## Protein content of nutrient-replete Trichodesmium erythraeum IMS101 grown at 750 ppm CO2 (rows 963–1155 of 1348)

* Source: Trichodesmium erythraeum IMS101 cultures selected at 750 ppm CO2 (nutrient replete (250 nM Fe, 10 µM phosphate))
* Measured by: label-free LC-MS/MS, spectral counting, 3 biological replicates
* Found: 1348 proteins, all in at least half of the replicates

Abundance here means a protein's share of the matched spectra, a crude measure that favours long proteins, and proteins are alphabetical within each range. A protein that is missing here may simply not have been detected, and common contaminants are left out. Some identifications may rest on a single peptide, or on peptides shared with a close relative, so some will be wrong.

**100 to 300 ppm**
id	protein
gi|113474018	hypothetical protein
gi|113474050	cobyrinic acid a,c-diamide synthase
gi|113474051	hypothetical protein
gi|113474053	group 1 glycosyl transferase
gi|113474059	hypothetical protein
gi|113474100	ABC transporter-like protein
gi|113474103	putative transcriptional regulator
gi|113474131	Ppx/GppA phosphatase
gi|113474134	redoxin
gi|113474199	hypothetical protein
gi|113474224	N-acetylmuramoyl-L-alanine amidase
gi|113474279	pentapeptide repeat-containing protein
gi|113474308	peptidase S15
gi|113474327	SWIM-type zinc finger protein
gi|113474329	PUCC protein
gi|113474355	LL-diaminopimelate aminotransferase
gi|113474362	FAD dependent oxidoreductase
gi|113474455	Na-Ca exchanger/integrin-beta4
gi|113474499	adenylate/guanylate cyclase
gi|113474528	hypothetical protein
gi|113474529	HAD family hydrolase
gi|113474545	short-chain dehydrogenase/reductase SDR
gi|113474546	dihydropteroate synthase
gi|113474547	hypothetical protein
gi|113474548	hypothetical protein
gi|113474549	hypothetical protein
gi|113474577	pentapeptide repeat-containing protein
gi|113474593	ureC gene product
gi|113474662	hypothetical protein
gi|113474666	putative iron-sulfur cluster-binding protein
gi|113474684	hydrogenobyrinic acid a,c-diamide cobaltochelatase
gi|113474714	N-acetyltransferase GCN5
gi|113474736	HEAT repeat-containing PBS lyase
gi|113474749	succinyldiaminopimelate transaminase
gi|113474785	HEAT repeat-containing PBS lyase
gi|113474790	ankyrin
gi|113474805	hypothetical protein
gi|113474820	serine/threonine protein kinase
gi|113474856	PhzF family phenazine biosynthesis protein
gi|113474879	hypothetical protein
gi|113474880	hypothetical protein
gi|113474888	deoxyribodipyrimidine photo-lyase type I
gi|113474923	single-stranded DNA-binding protein
gi|113474932	hypothetical protein
gi|113474937	hypothetical protein
gi|113475052	hypothetical protein
gi|113475054	NUDIX hydrolase
gi|113475078	hypothetical protein
gi|113475200	hypothetical protein
gi|113475202	thioredoxin domain-containing protein
gi|113475219	anti-sigma-factor antagonist and sugar transfersase
gi|113475244	precorrin-4 C(11)-methyltransferase
gi|113475254	heavy metal translocating P-type ATPase
gi|113475259	ferredoxin thioredoxin reductase subunit beta
gi|113475330	histidine kinase
gi|113475401	hypothetical protein
gi|113475408	hypothetical protein
gi|113475434	hypothetical protein
gi|113475449	cytochrome-c oxidase
gi|113475454	hypothetical protein
gi|113475483	hypothetical protein
gi|113475486	3-oxoacyl-ACP synthase
gi|113475524	mannose-1-phosphate guanylyltransferase
gi|113475526	bifunctional pyrimidine regulatory protein PyrR/uracil phosphoribosyltransferase
gi|113475570	amino acid permease-associated protein
gi|113475577	CAB/ELIP/HLIP-like protein
gi|113475590	adenylylsulfate kinase
gi|113475600	hypothetical protein
gi|113475614	ferredoxin thioredoxin reductase subunit alpha
gi|113475615	protein serine/threonine phosphatase
gi|113475620	phosphoribosylformylglycinamidine synthase subunit I
gi|113475647	nadE gene product
gi|113475667	dihydroorotate dehydrogenase 2
gi|113475672	peptidase C14, caspase catalytic subunit P20
gi|113475699	nuclease
gi|113475706	type 11 methyltransferase
gi|113475740	cob(I)yrinic acid a,c-diamide adenosyltransferase
gi|113475758	sulfotransferase
gi|113475833	upp gene product
gi|113475847	type 12 methyltransferase
gi|113475892	hypothetical protein
gi|113475902	NAD-dependent epimerase/dehydratase
gi|113475921	hypothetical protein
gi|113475959	gas vesicle synthesis protein GvpA
gi|113475975	hypothetical protein
gi|113475977	glycoside hydrolase family protein
gi|113475984	magnesium transporter
gi|113476005	hypothetical protein
gi|113476026	CoA-binding protein
gi|113476059	hypothetical protein
gi|113476100	hypothetical protein
gi|113476112	chorismate mutase
gi|113476126	hypothetical protein
gi|113476130	hypothetical protein
gi|113476142	hypothetical protein
gi|113476179	hypothetical protein
gi|113476221	haloacid dehalogenase-like hydrolase
gi|113476248	phospholipase/carboxylesterase
gi|113476291	hypothetical protein
gi|113476295	DegT/DnrJ/EryC1/StrS aminotransferase
gi|113476338	hypothetical protein
gi|113476339	putative nucleotide-binding protein
gi|113476379	hypothetical protein
gi|113476393	spermidine/putrescine ABC transporter ATPase
gi|113476395	hypothetical protein
gi|113476421	hypothetical protein
gi|113476475	ribosome-binding factor A
gi|113476477	hypothetical protein
gi|113476481	creatininase
gi|113476490	zinc-binding alcohol dehydrogenase
gi|113476494	short chain dehydrogenase
gi|113476507	hypothetical protein
gi|113476550	rpmE gene product
gi|113476559	infA gene product
gi|113476650	KpsF/GutQ family protein
gi|113476652	hypothetical protein
gi|113476654	hypothetical protein
gi|113476675	NADH:flavin oxidoreductase
gi|113476700	hypothetical protein
gi|113476701	pdxA gene product
gi|113476709	indole-3-glycerol phosphate synthase
gi|113476713	L-alanine dehydrogenase
gi|113476719	redoxin
gi|113476739	hypothetical protein
gi|113476743	carotenoid oxygenase
gi|113476748	periplasmic solute binding protein
gi|113476752	ABC transporter-like protein
gi|113476768	NAD(P)H-quinone oxidoreductase subunit 4
gi|113476778	NADPH-dependent FMN reductase
gi|113476784	hypothetical protein
gi|113476802	FAD dependent oxidoreductase
gi|113476803	ribonuclease T2
gi|113476849	von Willebrand factor, type A
gi|113476858	translation initiation factor Sui1
gi|113476862	pyridine nucleotide-disulfide oxidoreductase dimerisation subunit
gi|113476863	hypothetical protein
gi|113476883	NADH ubiquinone oxidoreductase, 20 kDa subunit
gi|113476884	hypothetical protein
gi|113476923	Xaa-Pro dipeptidase
gi|113476938	glycosyl transferase family protein
gi|113476948	DNA-directed RNA polymerase subunit omega
gi|113476955	hypothetical protein
gi|113476956	HAD family hydrolase
gi|113476965	DSH-like
gi|113476978	hypothetical protein
gi|113476989	filamentous hemagglutinin outer membrane protein
gi|113476997	rfaE bifunctional protein
gi|113477061	hypothetical protein
gi|113477107	hypothetical protein
gi|113477137	alpha/beta hydrolase fold protein
gi|113477151	FAD-binding monooxygenase
gi|113477194	succinate dehydrogenase iron-sulfur subunit
gi|113477238	pyrH gene product
gi|113477243	dolichyl-phosphate beta-D-mannosyltransferase
gi|113477269	light-independent protochlorophyllide reductase subunit B
gi|113477270	type 12 methyltransferase
gi|113477273	hypothetical protein
gi|113477279	hypothetical protein
gi|113477280	putative flavin-binding monooxygenase
gi|113477316	hypothetical protein
gi|113477331	TrkA-domain-containing protein
gi|113477353	hypothetical protein
gi|113477358	hypothetical protein
gi|113477368	hypothetical protein
gi|113477390	hypothetical protein
gi|113477394	cyclase/dehydrase
gi|113477408	putative GAF sensor protein
gi|113477416	hypothetical protein
gi|113477433	hypothetical protein
gi|113477456	protein tyrosine phosphatase
gi|113477486	hypothetical protein
gi|113477493	methionine-R-sulfoxide reductase
gi|113477528	CopG-like DNA-binding protein
gi|113477549	NifZ protein
gi|113477575	phycocyanobilin:ferredoxin oxidoreductase
gi|113477580	alpha/beta hydrolase fold protein
gi|113477611	prmA gene product
gi|113477613	hypothetical protein
gi|113477621	glutaredoxin 3
gi|113477645	ATP-dependent DNA helicase Rep
gi|113477764	hypothetical protein
gi|113477779	aminodeoxychorismate lyase
gi|113477780	hypothetical protein
gi|113477821	TRAP dicarboxylate transporter subunit DctP
gi|113477860	cob(II)yrinic acid a,c-diamide reductase
gi|113477875	phosphoribosylaminoimidazole carboxylase catalytic subunit
gi|113477881	murD gene product
gi|113477989	rpsU gene product
gi|113478007	hypothetical protein
gi|113478293	protoporphyrin IX magnesium-chelatase
gi|113478341	anti-sigma-factor antagonist
gi|113478349	hypothetical protein
gi|113478379	stress protein